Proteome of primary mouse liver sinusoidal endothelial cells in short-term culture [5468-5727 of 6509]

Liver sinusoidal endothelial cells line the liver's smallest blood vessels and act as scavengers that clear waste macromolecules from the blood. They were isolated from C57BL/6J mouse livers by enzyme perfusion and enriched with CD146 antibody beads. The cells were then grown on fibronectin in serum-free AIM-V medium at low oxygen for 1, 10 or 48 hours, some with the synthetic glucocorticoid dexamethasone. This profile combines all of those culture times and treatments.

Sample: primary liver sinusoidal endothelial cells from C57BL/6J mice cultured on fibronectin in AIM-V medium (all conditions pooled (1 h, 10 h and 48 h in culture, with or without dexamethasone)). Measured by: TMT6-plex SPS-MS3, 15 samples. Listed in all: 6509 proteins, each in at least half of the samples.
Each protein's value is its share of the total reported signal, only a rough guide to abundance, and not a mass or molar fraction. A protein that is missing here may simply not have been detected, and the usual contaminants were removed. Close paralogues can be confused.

| rank | symbol | amount (ppm) | found in |
| --- | --- | --- | --- |
| 5468 | Ltc4s | 5.2 | 10/15 |
| 5469 | Usp33 | 5.2 | 15/15 |
| 5470 | S100a11 | 5.2 | 10/15 |
| 5471 | Ahsa2 | 5.2 | 15/15 |
| 5472 | Rere | 5.2 | 15/15 |
| 5473 | Vps72 | 5.2 | 15/15 |
| 5474 | Sult2a8 | 5.2 | 14/15 |
| 5475 | Mrpl39 | 5.2 | 15/15 |
| 5476 | Kng1 | 5.2 | 10/15 |
| 5477 | Pcmtd1 | 5.2 | 15/15 |
| 5478 | Erbb2 | 5.2 | 10/15 |
| 5479 | Slc37a4 | 5.2 | 15/15 |
| 5480 | Zhx3 | 5.2 | 14/15 |
| 5481 | Hddc2 | 5.2 | 14/15 |
| 5482 | Ltv1 | 5.2 | 13/15 |
| 5483 | Manbal | 5.2 | 15/15 |
| 5484 | Cwc22 | 5.2 | 14/15 |
| 5485 | Atf3 | 5.2 | 15/15 |
| 5486 | Lama3 | 5.2 | 10/15 |
| 5487 | Ncdn | 5.2 | 15/15 |
| 5488 | Rb1 | 5.2 | 14/15 |
| 5489 | Dynlt3 | 5.1 | 15/15 |
| 5490 | Mrpl32 | 5.1 | 10/15 |
| 5491 | Rnd3 | 5.1 | 15/15 |
| 5492 | Prkrip1 | 5.1 | 15/15 |
| 5493 | Smc6 | 5.1 | 15/15 |
| 5494 | Mrpl45 | 5.1 | 15/15 |
| 5495 | Tceal9 | 5.1 | 15/15 |
| 5496 | Gtf2h2 | 5.1 | 15/15 |
| 5497 | Hdac3 | 5.1 | 10/15 |
| 5498 | Ubac2 | 5.1 | 15/15 |
| 5499 | Uhrf2 | 5.1 | 15/15 |
| 5500 | Slc25a46 | 5.1 | 15/15 |
| 5501 | Yars2 | 5.1 | 15/15 |
| 5502 | Nop14 | 5.1 | 15/15 |
| 5503 | Tep1 | 5.1 | 13/15 |
| 5504 | Dpy19l1 | 5.1 | 15/15 |
| 5505 | Helz | 5.1 | 14/15 |
| 5506 | Utp3 | 5 | 15/15 |
| 5507 | Arid2 | 5 | 15/15 |
| 5508 | Tbxas1 | 5 | 15/15 |
| 5509 | Nop16 | 5 | 15/15 |
| 5510 | Ppp1r16b | 5 | 14/15 |
| 5511 | Plek | 5 | 15/15 |
| 5512 | Mkln1 | 5 | 13/15 |
| 5513 | Ten1 | 5 | 10/15 |
| 5514 | Ascc2 | 5 | 15/15 |
| 5515 | Vtn | 5 | 15/15 |
| 5516 | Trpv2 | 4.9 | 15/15 |
| 5517 | Cyp3a13 | 4.9 | 15/15 |
| 5518 | Jtb | 4.9 | 10/15 |
| 5519 | Abhd11 | 4.9 | 15/15 |
| 5520 | Rabepk | 4.9 | 15/15 |
| 5521 | Msto1 | 4.9 | 15/15 |
| 5522 | Smg6 | 4.9 | 15/15 |
| 5523 | Gpat4 | 4.9 | 15/15 |
| 5524 | Pten | 4.9 | 9/15 |
| 5525 | Phrf1 | 4.9 | 15/15 |
| 5526 | Pwp2 | 4.9 | 15/15 |
| 5527 | Arhgap9 | 4.9 | 10/15 |
| 5528 | Sec61g | 4.9 | 11/15 |
| 5529 | Men1 | 4.9 | 15/15 |
| 5530 | Steap2 | 4.9 | 13/15 |
| 5531 | Phf23 | 4.9 | 15/15 |
| 5532 | Sars2 | 4.8 | 15/15 |
| 5533 | Rfx5 | 4.8 | 10/15 |
| 5534 | Cplx2/Cplx1 | 4.8 | 10/15 |
| 5535 | Brms1 | 4.8 | 15/15 |
| 5536 | Ptgis | 4.8 | 10/15 |
| 5537 | Csnk1e | 4.8 | 15/15 |
| 5538 | Cdkn2aipnl | 4.8 | 15/15 |
| 5539 | Cnot4 | 4.8 | 15/15 |
| 5540 | Itpk1 | 4.8 | 10/15 |
| 5541 | Scd1 | 4.8 | 13/15 |
| 5542 | Zfp384 | 4.8 | 10/15 |
| 5543 | Gk | 4.8 | 15/15 |
| 5544 | Selenos | 4.8 | 15/15 |
| 5545 | Dnttip1 | 4.8 | 15/15 |
| 5546 | Evi5l | 4.7 | 15/15 |
| 5547 | Pdlim2 | 4.7 | 10/15 |
| 5548 | Pigx | 4.7 | 15/15 |
| 5549 | Plau | 4.7 | 15/15 |
| 5550 | Tigar | 4.7 | 15/15 |
| 5551 | Med28 | 4.7 | 10/15 |
| 5552 | Gdf15 | 4.7 | 10/15 |
| 5553 | Thap12 | 4.7 | 15/15 |
| 5554 | Ptprk | 4.7 | 15/15 |
| 5555 | Npy | 4.7 | 11/15 |
| 5556 | Plekha1 | 4.7 | 15/15 |
| 5557 | Atf1 | 4.7 | 10/15 |
| 5558 | Mkrn2 | 4.7 | 15/15 |
| 5559 | Cetn3 | 4.7 | 15/15 |
| 5560 | Ap3m2 | 4.7 | 15/15 |
| 5561 | Stard10 | 4.7 | 10/15 |
| 5562 | Prpsap2 | 4.7 | 10/15 |
| 5563 | Rcbtb2 | 4.7 | 15/15 |
| 5564 | Apobr | 4.6 | 15/15 |
| 5565 | Lmtk2 | 4.6 | 14/15 |
| 5566 | Ube2g1 | 4.6 | 15/15 |
| 5567 | Xylb | 4.6 | 10/15 |
| 5568 | Gstm4 | 4.6 | 10/15 |
| 5569 | Mpzl1 | 4.6 | 15/15 |
| 5570 | Eif4ebp2 | 4.6 | 15/15 |
| 5571 | Cnot6l | 4.6 | 10/15 |
| 5572 | Cfb | 4.6 | 15/15 |
| 5573 | Opa3 | 4.6 | 14/15 |
| 5574 | Il1r1 | 4.6 | 14/15 |
| 5575 | Pafah2 | 4.6 | 15/15 |
| 5576 | Letmd1 | 4.6 | 10/15 |
| 5577 | Zfand5 | 4.6 | 15/15 |
| 5578 | Yipf4 | 4.6 | 10/15 |
| 5579 | Scnm1 | 4.6 | 10/15 |
| 5580 | Arnt | 4.6 | 15/15 |
| 5581 | Ifi213 | 4.6 | 10/15 |
| 5582 | Rif1 | 4.6 | 10/15 |
| 5583 | Tmem160 | 4.6 | 14/15 |
| 5584 | Med24 | 4.6 | 15/15 |
| 5585 | Slc2a8 | 4.6 | 14/15 |
| 5586 | Swi5 | 4.6 | 15/15 |
| 5587 | Slc39a1 | 4.6 | 15/15 |
| 5588 | Wdr70 | 4.6 | 10/15 |
| 5589 | Mapk8ip3 | 4.6 | 15/15 |
| 5590 | Senp1 | 4.6 | 14/15 |
| 5591 | Dut | 4.6 | 15/15 |
| 5592 | Rdh16f2 | 4.6 | 10/15 |
| 5593 | Mocs2 | 4.5 | 15/15 |
| 5594 | Atf7ip | 4.5 | 15/15 |
| 5595 | Ube2j2 | 4.5 | 10/15 |
| 5596 | Zbtb20 | 4.5 | 15/15 |
| 5597 | Gtf3c6 | 4.5 | 15/15 |
| 5598 | Ccn1 | 4.5 | 15/15 |
| 5599 | Sft2d2 | 4.5 | 10/15 |
| 5600 | Sav1 | 4.5 | 15/15 |
| 5601 | Zgpat | 4.5 | 15/15 |
| 5602 | Zfand2a | 4.5 | 12/15 |
| 5603 | Vmac | 4.5 | 10/15 |
| 5604 | Atraid | 4.5 | 14/15 |
| 5605 | Cyp2j5 | 4.5 | 10/15 |
| 5606 | Pola2 | 4.5 | 14/15 |
| 5607 | Chrac1 | 4.5 | 15/15 |
| 5608 | Ntmt1 | 4.5 | 15/15 |
| 5609 | Nf1 | 4.5 | 10/15 |
| 5610 | Cmss1 | 4.5 | 10/15 |
| 5611 | Brpf1 | 4.5 | 15/15 |
| 5612 | Camkk2 | 4.5 | 11/15 |
| 5613 | Rerg | 4.5 | 15/15 |
| 5614 | Gpsm3 | 4.5 | 10/15 |
| 5615 | Sp2 | 4.5 | 15/15 |
| 5616 | Rnf7 | 4.4 | 15/15 |
| 5617 | B3gnt3 | 4.4 | 15/15 |
| 5618 | Usf1 | 4.4 | 10/15 |
| 5619 | Fam89b | 4.4 | 12/15 |
| 5620 | Cdk16 | 4.4 | 15/15 |
| 5621 | Il13ra1 | 4.4 | 11/15 |
| 5622 | Vps13d | 4.4 | 11/15 |
| 5623 | Serf2/Serf1 | 4.4 | 15/15 |
| 5624 | Minpp1 | 4.4 | 15/15 |
| 5625 | Efnb2 | 4.4 | 10/15 |
| 5626 | Ggta1 | 4.4 | 10/15 |
| 5627 | Klhl9 | 4.4 | 15/15 |
| 5628 | Nup210 | 4.4 | 15/15 |
| 5629 | Vrk2 | 4.3 | 11/15 |
| 5630 | Chchd6 | 4.3 | 15/15 |
| 5631 | Rhot2 | 4.3 | 15/15 |
| 5632 | Dxo | 4.3 | 15/15 |
| 5633 | Rhoc | 4.3 | 15/15 |
| 5634 | Map3k7 | 4.3 | 15/15 |
| 5635 | Tnrc6c | 4.3 | 10/15 |
| 5636 | Shpk | 4.3 | 15/15 |
| 5637 | Psg22 | 4.3 | 11/15 |
| 5638 | Adhfe1 | 4.3 | 15/15 |
| 5639 | Ccdc86 | 4.3 | 15/15 |
| 5640 | Akap13 | 4.3 | 15/15 |
| 5641 | Birc2 | 4.3 | 15/15 |
| 5642 | Mtmr14 | 4.3 | 15/15 |
| 5643 | 2310022A10Rik | 4.3 | 14/15 |
| 5644 | Bacc1 | 4.3 | 15/15 |
| 5645 | Ddx24 | 4.3 | 15/15 |
| 5646 | Trim2 | 4.3 | 13/15 |
| 5647 | Med25 | 4.3 | 15/15 |
| 5648 | St8sia4 | 4.2 | 15/15 |
| 5649 | Qpctl | 4.2 | 15/15 |
| 5650 | Wdr83 | 4.2 | 10/15 |
| 5651 | Phlda3 | 4.2 | 14/15 |
| 5652 | Ttc17 | 4.2 | 9/15 |
| 5653 | Dph2 | 4.2 | 15/15 |
| 5654 | Orc4 | 4.2 | 10/15 |
| 5655 | Chuk | 4.2 | 10/15 |
| 5656 | Mmgt1 | 4.2 | 15/15 |
| 5657 | Fahd2a | 4.2 | 15/15 |
| 5658 | Endog | 4.2 | 15/15 |
| 5659 | Slc26a11 | 4.1 | 15/15 |
| 5660 | Fcgr4 | 4.1 | 15/15 |
| 5661 | Map4k3 | 4.1 | 15/15 |
| 5662 | Mrps35 | 4.1 | 15/15 |
| 5663 | Bnip3l | 4.1 | 10/15 |
| 5664 | Clp1 | 4.1 | 10/15 |
| 5665 | Cflar | 4.1 | 15/15 |
| 5666 | Habp4 | 4.1 | 15/15 |
| 5667 | Slc6a6 | 4.1 | 10/15 |
| 5668 | Akr1c12 | 4.1 | 15/15 |
| 5669 | Mtnd5 | 4 | 10/15 |
| 5670 | Apc | 4 | 10/15 |
| 5671 | Plg | 4 | 15/15 |
| 5672 | Fut8 | 4 | 10/15 |
| 5673 | Mib1 | 4 | 13/15 |
| 5674 | Fxyd5 | 4 | 15/15 |
| 5675 | Ap4b1 | 4 | 14/15 |
| 5676 | Plxdc2 | 4 | 10/15 |
| 5677 | F2r | 4 | 15/15 |
| 5678 | Camlg | 4 | 15/15 |
| 5679 | Mrps2 | 4 | 15/15 |
| 5680 | Rabif | 4 | 15/15 |
| 5681 | Heg1 | 4 | 15/15 |
| 5682 | Rnf14 | 4 | 15/15 |
| 5683 | Aoah | 4 | 11/15 |
| 5684 | Kynu | 4 | 11/15 |
| 5685 | Ddx50 | 4 | 15/15 |
| 5686 | Med21 | 4 | 13/15 |
| 5687 | Rnf25 | 4 | 14/15 |
| 5688 | Gpatch11 | 4 | 15/15 |
| 5689 | Dcakd | 4 | 15/15 |
| 5690 | Dhrsx | 3.9 | 10/15 |
| 5691 | Arl6 | 3.9 | 10/15 |
| 5692 | Zyg11b | 3.9 | 13/15 |
| 5693 | Stat5a | 3.9 | 10/15 |
| 5694 | Rsbn1l | 3.9 | 10/15 |
| 5695 | Fuca2 | 3.9 | 10/15 |
| 5696 | Fam20b | 3.9 | 15/15 |
| 5697 | Smn1 | 3.9 | 13/15 |
| 5698 | Rps6kb2 | 3.9 | 15/15 |
| 5699 | Parg | 3.9 | 15/15 |
| 5700 | Slco3a1 | 3.9 | 14/15 |
| 5701 | Acnat1 | 3.9 | 10/15 |
| 5702 | Slc39a10 | 3.9 | 15/15 |
| 5703 | Ncald | 3.9 | 15/15 |
| 5704 | Mfap3 | 3.9 | 15/15 |
| 5705 | Ncf1 | 3.9 | 14/15 |
| 5706 | Ypel5 | 3.9 | 15/15 |
| 5707 | Ormdl3 | 3.9 | 10/15 |
| 5708 | Mrps15 | 3.9 | 15/15 |
| 5709 | Dll4 | 3.8 | 15/15 |
| 5710 | Gchfr | 3.8 | 10/15 |
| 5711 | Gnpnat1 | 3.8 | 15/15 |
| 5712 | Rdh12 | 3.8 | 10/15 |
| 5713 | Mbl2 | 3.8 | 15/15 |
| 5714 | Dcaf13 | 3.8 | 13/15 |
| 5715 | Nmd3 | 3.8 | 10/15 |
| 5716 | Nkrf | 3.8 | 10/15 |
| 5717 | S100a8 | 3.8 | 13/15 |
| 5718 | Ces1e | 3.8 | 14/15 |
| 5719 | Prkci | 3.8 | 15/15 |
| 5720 | Ids | 3.8 | 15/15 |
| 5721 | Nsmce1 | 3.8 | 10/15 |
| 5722 | Ndc1 | 3.8 | 10/15 |
| 5723 | Znf655 | 3.8 | 15/15 |
| 5724 | Stk38l | 3.8 | 10/15 |
| 5725 | Gga2 | 3.8 | 11/15 |
| 5726 | Ociad2 | 3.8 | 9/15 |
| 5727 | Ppp1r14b | 3.8 | 15/15 |